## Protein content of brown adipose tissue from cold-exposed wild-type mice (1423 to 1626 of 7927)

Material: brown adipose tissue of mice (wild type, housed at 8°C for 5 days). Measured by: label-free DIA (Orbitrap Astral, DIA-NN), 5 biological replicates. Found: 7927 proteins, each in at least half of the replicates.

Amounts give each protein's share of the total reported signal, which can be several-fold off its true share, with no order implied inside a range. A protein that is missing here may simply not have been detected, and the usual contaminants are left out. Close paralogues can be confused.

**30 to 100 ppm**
Aars2 (Alanine--tRNA ligase, mitochondrial); Ablim1 (Actin-binding LIM protein 1); Acaa1b (3-ketoacyl-CoA thiolase B, peroxisomal); Acp5 (Tartrate-resistant acid phosphatase type 5); Adss2 (Adenylosuccinate synthetase isozyme 2); Ago2 (Protein argonaute-2); Ap1m1 (AP-1 complex subunit mu-1); Ap2b1 (AP-2 complex subunit beta); Apex1 (DNA repair nuclease/redox regulator APEX1); Apip (Methylthioribulose-1-phosphate dehydratase); Arfgef2 (Brefeldin A-inhibited guanine nucleotide-exchange protein 2); Arhgef12 (Rho guanine nucleotide exchange factor 12); Arl6ip5 (PRA1 family protein 3); Armc1 (Armadillo repeat-containing protein 1); Arpc1a (Actin-related protein 2/3 complex subunit 1A); Asns (Asparagine synthetase [glutamine-hydrolyzing]); Atp13a1 (Endoplasmic reticulum transmembrane helix translocase); Atp6v1g1 (V-type proton ATPase subunit G 1); Bcs1l (Mitochondrial chaperone BCS1); Btnl9 (Butyrophilin-like protein 9); Cab39 (Calcium-binding protein 39); Ccdc9 (Coiled-coil domain-containing protein 9); Ccdc90b (Coiled-coil domain-containing protein 90B, mitochondrial); Cd151 (CD151 antigen); Cd1d1 (Antigen-presenting glycoprotein CD1d1); Cd47 (Leukocyte surface antigen CD47); Cd63 (CD63 antigen); Cd9 (CD9 antigen); Cd93 (Complement component C1q receptor); Cdv3 (Protein CDV3).
Cers2 (Ceramide synthase 2); Cfi (Complement factor I); Chchd7 (Coiled-coil-helix-coiled-coil-helix domain-containing protein 7); Chp1 (Calcineurin B homologous protein 1); Clpb (Mitochondrial disaggregase); Col15a1 (Collagen alpha-1(XV) chain); Coro1c (Coronin-1C); Cox7a2l (Cytochrome c oxidase subunit 7A2-like, mitochondrial); Csnk1a1 (Casein kinase I isoform alpha); Cstf1 (Cleavage stimulation factor subunit 1); Ctnnb1 (Catenin beta-1); Ctnnd1 (Catenin delta-1); Dazap1 (DAZ-associated protein 1); Dctn1 (Dynactin subunit 1); Ddx17 (Probable ATP-dependent RNA helicase DDX17); Derl1 (Derlin-1); Diablo (Diablo IAP-binding mitochondrial protein); Dysf (Dysferlin); Eif3h (Eukaryotic translation initiation factor 3 subunit H); Eif3l (Eukaryotic translation initiation factor 3 subunit L); Eif4b (Eukaryotic translation initiation factor 4B); Eif5 (Eukaryotic translation initiation factor 5); Eif6 (Eukaryotic translation initiation factor 6); Emc1 (ER membrane protein complex subunit 1); Emc2 (ER membrane protein complex subunit 2); Emc7 (Endoplasmic reticulum membrane protein complex subunit 7); Emc8 (ER membrane protein complex subunit 8); Ergic1 (Endoplasmic reticulum-Golgi intermediate compartment protein 1); Ermp1 (Endoplasmic reticulum metallopeptidase 1); Fbl (rRNA 2'-O-methyltransferase fibrillarin).
Fbxo3 (F-box only protein 3); Fdps (Farnesyl pyrophosphate synthase); Fdx1 (Adrenodoxin, mitochondrial); Fech (Ferrochelatase, mitochondrial); Fn1 (Fibronectin); G3bp1 (Ras GTPase-activating protein-binding protein 1); Gcsh (Glycine cleavage system H protein, mitochondrial); Gda (Guanine deaminase); Gfm2 (Ribosome-releasing factor 2, mitochondrial); Glo1 (Lactoylglutathione lyase); Gna11 (Guanine nucleotide-binding protein subunit alpha-11); Gnaq (Guanine nucleotide-binding protein G(q) subunit alpha); Gnpda1 (Glucosamine-6-phosphate deaminase 1); Gps1 (COP9 signalosome complex subunit 1); Gstt2 (Glutathione S-transferase theta-2); H2-K1 (H-2 class I histocompatibility antigen, K-B alpha chain); Hars1 (Histidine--tRNA ligase, cytoplasmic); Hccs (Holocytochrome c-type synthase); Hexb (Beta-hexosaminidase subunit beta); Hnrnph2 (Heterogeneous nuclear ribonucleoprotein H2); Hpdl (4-hydroxyphenylpyruvate dioxygenase-like protein); Hspa4l (Heat shock 70 kDa protein 4L); Hsph1 (Heat shock protein 105 kDa); Itga6 (Integrin alpha-6); Itga7 (Integrin alpha-7); Itgb3 (Integrin beta-3); Jup (Junction plakoglobin); Kif5b (Kinesin-1 heavy chain); Lama2 (Laminin subunit alpha-2); Lims2 (LIM and senescent cell antigen-like-containing domain protein 2).
Lmf1 (Lipase maturation factor 1); Lpcat3 (Lysophospholipid acyltransferase 5); Maip1 (m-AAA protease-interacting protein 1, mitochondrial); Mapk14 (Mitogen-activated protein kinase 14); Mavs (Mitochondrial antiviral-signaling protein); Mblac2 (Acyl-coenzyme A thioesterase MBLAC2); Mgst3 (Glutathione S-transferase 3, mitochondrial); Mif (Macrophage migration inhibitory factor); Mob1b/Mob1a (MOB kinase activator 1B); Mrpl10 (Large ribosomal subunit protein uL10m); Mrpl2 (Large ribosomal subunit protein uL2m); Mrpl38 (Large ribosomal subunit protein mL38); Mrpl39 (Large ribosomal subunit protein mL39); Mrpl43 (Large ribosomal subunit protein mL43); Mrpl45 (Large ribosomal subunit protein mL45); Mrpl58 (Large ribosomal subunit protein mL62); Mrps16 (Small ribosomal subunit protein bS16m); Mrps21 (Small ribosomal subunit protein bS21m); Mrps28 (Small ribosomal subunit protein bS1m); Mrps30 (Large ribosomal subunit protein mL65); Msrb2 (Methionine-R-sulfoxide reductase B2, mitochondrial); Mtdh (Protein LYRIC); Mterf2 (Transcription termination factor 2, mitochondrial); Mtfr1l (Mitochondrial fission regulator 1-like); Mtr (Methionine synthase); Myl11 (Myosin regulatory light chain 11); Nap1l1 (Nucleosome assembly protein 1-like 1); Ndufaf5 (Arginine-hydroxylase NDUFAF5, mitochondrial); Nid2 (Nidogen-2); Nit1 (Deaminated glutathione amidase).
Nmnat3 (Nicotinamide/nicotinic acid mononucleotide adenylyltransferase 3); Nubpl (Iron-sulfur cluster transfer protein NUBPL); Nudc (Nuclear migration protein nudC); Nup153 (Nuclear pore complex protein Nup153); Oxsm (3-oxoacyl-[acyl-carrier-protein] synthase, mitochondrial); Palmd (Palmdelphin); Pdk1 ([Pyruvate dehydrogenase (acetyl-transferring)] kinase isozyme 1, mitochondrial); Pepd (Xaa-Pro dipeptidase); Phgdh (D-3-phosphoglycerate dehydrogenase); Picalm (Phosphatidylinositol-binding clathrin assembly protein); Pih1d1 (PIH1 domain-containing protein 1); Pisd (Phosphatidylserine decarboxylase proenzyme, mitochondrial); Plin3 (Perilipin-3); Pon1 (Serum paraoxonase/arylesterase 1); Pon2 (Serum paraoxonase/arylesterase 2); Ppp5c (Serine/threonine-protein phosphatase 5); Ppp6c (Serine/threonine-protein phosphatase 6 catalytic subunit); Prkag1 (5'-AMP-activated protein kinase subunit gamma-1); Prpf19 (Pre-mRNA-processing factor 19); Prpf8 (Pre-mRNA-processing-splicing factor 8); Prps1 (Ribose-phosphate pyrophosphokinase 1); Prx (Periaxin); Psma5 (Proteasome subunit alpha type-5); Psmd14 (26S proteasome non-ATPase regulatory subunit 14); Psmd8 (26S proteasome non-ATPase regulatory subunit 8); Psph (Phosphoserine phosphatase); Ptp4a1 (Protein tyrosine phosphatase type IVA 1); Ptpn11 (Tyrosine-protein phosphatase non-receptor type 11); QNG1 (Queuosine 5'-phosphate N-glycosylase/hydrolase); Rab3gap1 (Rab3 GTPase-activating protein catalytic subunit).
Rab5b (Ras-related protein Rab-5B); Rab8a (Ras-related protein Rab-8A); Rars2 (Probable arginine--tRNA ligase, mitochondrial); Rbbp7 (Histone-binding protein RBBP7); Rbmxl1 (RNA binding motif protein, X-linked-like-1); Rcor3 (REST corepressor 3); Rdh13 (Retinol dehydrogenase 13); Retnlg (Resistin-like gamma); Rhot1 (Mitochondrial Rho GTPase 1); Rhot2 (Mitochondrial Rho GTPase 2); Rpl36a (Large ribosomal subunit protein eL42); Rps21 (Small ribosomal subunit protein eS21); Rras2 (Ras-related protein R-Ras2); Sar1a (Small COPII coat GTPase SAR1A); Sars2 (Serine--tRNA ligase, mitochondrial); Sbds (Ribosome maturation protein SBDS); Scn7a (Sodium channel protein type 7 subunit alpha); Sco1 (Protein SCO1 homolog, mitochondrial); Scrn3 (Secernin-3); Sec13 (Protein SEC13 homolog); Selenbp1 (Methanethiol oxidase); Serpina10 (Protein Z-dependent protease inhibitor); Set (Protein SET); Sh3glb1 (Endophilin-B1); Sirt2 (NAD-dependent protein deacetylase sirtuin-2); Slc25a44 (Solute carrier family 25 member 44); Smad2 (Mothers against decapentaplegic homolog 2); Snrnp200 (U5 small nuclear ribonucleoprotein 200 kDa helicase); Snrpd2 (Small nuclear ribonucleoprotein Sm D2); Snx5 (Sorting nexin-5).
Sos1 (Son of sevenless homolog 1); Sri (Sorcin); Srpra (Signal recognition particle receptor subunit alpha); Srsf10 (Serine/arginine-rich splicing factor 10); Ssr4 (Translocon-associated protein subunit delta); Stim1 (Stromal interaction molecule 1); Strap (Serine-threonine kinase receptor-associated protein); Sugt1 (Protein SGT1 homolog); TCAIM (T-cell activation inhibitor, mitochondrial); Tgoln1 (Trans-Golgi network integral membrane protein 1); Thrap3 (Thyroid hormone receptor-associated protein 3); Tln2 (Talin-2); Tm9sf3 (Transmembrane 9 superfamily member 3); Tmed4 (Transmembrane emp24 domain-containing protein 4); Tmx2 (Thioredoxin-related transmembrane protein 2); Trarg1 (Trafficking regulator of GLUT4 1); Trim65 (E3 ubiquitin-protein ligase TRIM65); Trmt10c (tRNA methyltransferase 10 homolog C); Ttc7b (Tetratricopeptide repeat protein 7B); U2af2 (Splicing factor U2AF 65 kDa subunit); U2surp (U2 snRNP-associated SURP motif-containing protein); Ube2d3 (Ubiquitin-conjugating enzyme E2 D3); Vwa5a (von Willebrand factor A domain-containing protein 5A); Ykt6 (Synaptobrevin homolog YKT6).